== Tb927.3.3130 – Present in the outer mitochondrial membrane proteome 24, Trypanosoma brucei [Tb927.3.3130:mRNA-p1] ==

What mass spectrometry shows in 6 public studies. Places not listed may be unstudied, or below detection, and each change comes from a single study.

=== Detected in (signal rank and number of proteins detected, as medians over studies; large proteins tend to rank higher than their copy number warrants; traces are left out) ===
bloodstream form: rank 490 of 3900 (1 study)
cultured cells: rank 580 of 3700 (4 studies, 220 to 680)

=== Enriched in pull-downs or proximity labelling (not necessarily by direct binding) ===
anti-GFP pull-downs from cryomilled Trypanosoma brucei cells; TbVPS23 pull-down vs untagged control pull-down: quantified only in TbVPS23 bait (n=2)